Title: hypE Carbamoyl dehydratase HypE in Escherichia coli

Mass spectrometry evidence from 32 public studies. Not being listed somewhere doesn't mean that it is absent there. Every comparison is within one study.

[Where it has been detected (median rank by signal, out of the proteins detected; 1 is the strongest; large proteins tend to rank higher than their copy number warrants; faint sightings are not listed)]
- cultured cells (Escherichia coli with Eggerthella lenta): no. 280 of 1300 (1 study)
- cultured cells: no. 1000 of 2100 (24 studies, middle half 790 to 1200)
- cultured cells (Escherichia coli with Escherichia phage hildybeyeler): no. 1300 of 2400 (1 study)
- biofilm: no. 1400 of 2400 (1 study)
- cultured cells (Escherichia coli with Escherichia virus T7): no. 1700 of 2700 (1 study)

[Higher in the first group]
- tusA deletion vs wild type — Escherichia coli BW25113 cells grown anaerobically in LB with nitrate — 1.7-fold (n=3)
- tolC ybjP double deletion vs wild type, exponential phase — Escherichia coli BW25113 cells grown in Mueller Hinton broth, exponential phase — 1.7-fold (n=3)

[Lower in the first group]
- CP4-57 prophage deletion vs wild type, mid-log in LB — Escherichia coli BW25113 cultures — 1.9-fold (n=3)
- editing-deficient IleRS vs wild-type IleRS, both with clpB deletion and valine added — Escherichia coli K-12 cells — 1.5-fold (n=4)
- human serum vs RPMI medium, 2 h — Escherichia coli clinical strain MS14384 cells — 2-fold (n=6)
- fur deletion vs wild type, anaerobic growth — uropathogenic Escherichia coli CFT073 cells grown in MOPS glucose minimal medium — 1.7-fold (n=3)
- aerobic vs anaerobic growth, wild type — uropathogenic Escherichia coli CFT073 cells grown in MOPS glucose minimal medium — 5.4-fold (n=3)
- fur deletion vs wild type, anaerobic growth — Escherichia coli K-12 MG1655 cells grown in MOPS glucose minimal medium — 1.9-fold (n=3)
- fur deletion vs wild type, aerobic growth — Escherichia coli K-12 MG1655 cells grown in MOPS glucose minimal medium — 1.9-fold (n=3)
- aerobic vs anaerobic growth, wild type — Escherichia coli K-12 MG1655 cells grown in MOPS glucose minimal medium — 3.9-fold (n=3)
- sdsR deletion vs wild type — Escherichia coli K-12 MG1655 cells grown in Gutnick minimal medium and nitrogen-starved for 24 h — 1.4-fold (n=3)
- hfq deletion vs wild type — Escherichia coli K-12 MG1655 cells grown in Gutnick minimal medium and nitrogen-starved for 24 h — 1.4-fold (n=3)
- 5x rnpA49 amplification vs rnpA49 parent, both at 30 C — Escherichia coli K-12 MG1655 cultures — 1.4-fold (n=2)
- 2,2'-dipyridyl (iron chelation) vs no chelator, in tusA deletion — Escherichia coli BW25113 cells grown anaerobically in LB with nitrate — 2.8-fold (n=3)

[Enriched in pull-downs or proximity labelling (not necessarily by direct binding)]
- RpoB-SPA pull-down vs untagged K12 mock pull-down — anti-FLAG pull-downs from Escherichia coli K12 lysate with TEV elution — 2.8-fold (n=3, technical repeats)